# PBANKA_1417300 (translocation protein SEC63, putative), Plasmodium berghei

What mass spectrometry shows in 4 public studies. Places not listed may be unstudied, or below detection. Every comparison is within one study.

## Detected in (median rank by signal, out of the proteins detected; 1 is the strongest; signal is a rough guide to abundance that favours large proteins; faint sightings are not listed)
- schizonts: rank 64 of 1800 (1 study)
- zygotes: rank 350 of 1200 (1 study)
- salivary gland (Anopheles gambiae with Plasmodium berghei): rank 2100 of 3000 (1 study)

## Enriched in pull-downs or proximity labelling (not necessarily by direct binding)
- mCherry-PP1c pull-down vs wild-type control pull-down [anti-RFP pull-downs from Plasmodium berghei ANKA gametocytes]: 2× (n=5)